## Saccharomyces cerevisiae SSC1 (Import motor subunit, mitochondrial) [P0CS90]

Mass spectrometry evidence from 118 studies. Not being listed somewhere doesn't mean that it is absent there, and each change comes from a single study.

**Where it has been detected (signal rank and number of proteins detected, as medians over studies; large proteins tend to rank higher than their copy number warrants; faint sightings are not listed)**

- meiotic cells [no. 44 of 2600 (1 study)]
- colonies [no. 49 of 2500 (1 study)]
- cultured cells [no. 68 of 2800 (94 studies, middle half 40 to 110)]
- yeast bread (Triticum aestivum with Saccharomyces cerevisiae) [no. 180 of 1400 (1 study)]

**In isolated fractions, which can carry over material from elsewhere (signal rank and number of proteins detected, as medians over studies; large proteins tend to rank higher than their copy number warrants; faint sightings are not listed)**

- cultured cells, mitochondria [no. 6 of 2600 (7 studies, 1 to 23)]
- cultured cells, 3,000 g pellet [no. 8 of 3900 (1 study)]
- cultured cells, 1,000 g pellet [no. 13 of 3900 (1 study)]
- cultured cells, nucleus [no. 35 of 3400 (2 studies, 21 to 49)]
- cultured cells, vacuoles [no. 25 of 1600 (4 studies, 11 to 66)]
- cultured cells, vacuolar membrane [no. 68 of 2600 (1 study)]
- cultured cells, 6,000 g pellet [no. 85 of 4000 (1 study)]
- cultured cells, chromatin [no. 110 of 4300 (2 studies, 100 to 110)]
- cultured cells, soluble fraction [no. 86 of 2200 (4 studies, 72 to 91)]
- cultured cells, insoluble fraction [no. 100 of 3000 (2 studies)]
- cultured cells, pellet fraction (high molecular weight complexes) [no. 110 of 830 (1 study)]
- cultured cells, crude membranes [no. 230 of 3500 (1 study)]
- cultured cells, monosome fraction F1 [no. 130 of 1000 (1 study)]
- cultured cells, polysome fraction F2 (disomes) [no. 130 of 920 (1 study)]
- cultured cells, polysome fraction F3 [no. 140 of 840 (1 study)]
- cultured cells, heavy polysome fraction F5 [no. 130 of 680 (1 study)]
- cultured cells, polysome fraction F4 [no. 150 of 810 (1 study)]
- cultured cells, ribosomes [no. 230 of 1900 (1 study)]

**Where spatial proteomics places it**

- mitochondrion [yeast cells]

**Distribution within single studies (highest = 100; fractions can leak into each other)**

- fractions of cultured cells: whole 100, crude membranes 33, carbonate-washed membranes 20, ER membranes, Rtn1 immunoisolation 16
- fractions of cultured cells: 50 kDa filter retentate 100, 100 kDa filter retentate 54, 30 kDa filter retentate 32
- fractions of cultured cells: 3,000 g pellet 100, 1,000 g pellet 77, 6,000 g pellet 26, 12,000 g pellet 1, down to 24,000 g pellet 1

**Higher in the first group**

- 41°C for 4 h vs 25°C, in wild-type — Saccharomyces cerevisiae BY4741 cells grown in YPD — 1.5× (n=3)
- desiccated and rehydrated soluble fraction vs total lysate — clarified lysate of Saccharomyces cerevisiae BY4742 cells from log-phase culture — 1.9× (n=3)

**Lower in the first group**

- 24 h vs start of fermentation — Saccharomyces cerevisiae yeast cells in beer fermentation — 2× (n=2)
- nitrogen limitation (C/N 50) vs carbon limitation — Saccharomyces cerevisiae chemostat cultures at dilution rate 0.2 per hour — 1.4× (n=2)
- 12 °C vs 30 °C — Saccharomyces cerevisiae bioethanol strain Ethanol Red grown in anaerobic glucose-limited chemostats — 3.8× (n=3)
- Hsf1 depletion with Msn2/Msn4 deletion vs wild type, at 37 °C for 60 min — Saccharomyces cerevisiae cells — 1.9× (n=3)
- Hsf1 depletion with Msn2/Msn4 deletion vs control strain, at 37 °C for 30 min — Saccharomyces cerevisiae anchor-away strain cells — 2.1× (n=3)
- 2 h recovery vs YPE growth, wild type — Saccharomyces cerevisiae cells — 1.6× (n=3)

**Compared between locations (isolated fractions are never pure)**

- pellet vs supernatant fraction, unstressed — high-speed sedimentation fractions of cross-linked lysate of Saccharomyces cerevisiae cells expressing Myc-tagged Tpk3 — 1.6× lower (n=3)
- Elo3-isolated ER membranes vs whole cell lysate — Saccharomyces cerevisiae cells expressing Elo3 bait grown in SCD complete medium — 3× lower (n=3)
- Rtn1-isolated ER membranes vs whole cell lysate — Saccharomyces cerevisiae cells expressing Rtn1 bait grown in SCD complete medium — 3.5× lower (n=3)

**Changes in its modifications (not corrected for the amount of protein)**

- S15 phosphorylation (P0CS90): nitrogen starvation vs exponential growth, wild type — Saccharomyces cerevisiae wild-type cells grown in synthetic dextrose complete medium — 2.1× lower (n=6)
- T440 phosphorylation (P0CS90): nitrogen starvation vs exponential growth, wild type — Saccharomyces cerevisiae wild-type cells grown in synthetic dextrose complete medium — 25× higher (n=6)